TUBB3 (Tubulin beta chain) in Cavia porcellus [H0UYF4]

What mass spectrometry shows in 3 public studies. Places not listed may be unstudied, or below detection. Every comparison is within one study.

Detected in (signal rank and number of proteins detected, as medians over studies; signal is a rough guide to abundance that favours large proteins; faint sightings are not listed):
retina [#600 of 6600 (1 study)]
cochlea [#280 of 1300 (1 study)]
sclera [#2500 of 6100 (1 study)]
choroid [#3100 of 6700 (1 study)]

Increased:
aortic constriction plus isoproterenol heart failure vs sham control — left ventricle free wall of guinea pig hearts — 1.4x (n=4)